== PPOX Protoporphyrinogen oxidase in Sus scrofa ==

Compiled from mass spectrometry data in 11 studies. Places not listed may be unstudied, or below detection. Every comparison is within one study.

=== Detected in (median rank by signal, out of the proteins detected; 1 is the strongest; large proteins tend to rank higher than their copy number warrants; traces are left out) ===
• anterior pituitary cells [#330 of 6400 (1 study)]
• granulosa cells [#730 of 3100 (1 study)]
• left ventricle [#1400 of 5000 (1 study)]
• right ventricle [#1500 of 5000 (1 study)]
• left atrium [#1600 of 5200 (1 study)]
• right atrium [#1600 of 5200 (1 study)]
• pituitary gland [#2600 of 6400 (1 study)]
• heart [#1600 of 2400 (1 study)]
• pancreatic ductal organoids [#3000 of 8300 (1 study)]
• kidney [#2300 of 3300 (1 study)]
• liver [#3300 of 5600 (1 study)]
• lung [#3100 of 4600 (1 study)]
• pancreas [#4000 of 6000 (1 study)]
• lung [#4100 of 6100 (1 study)]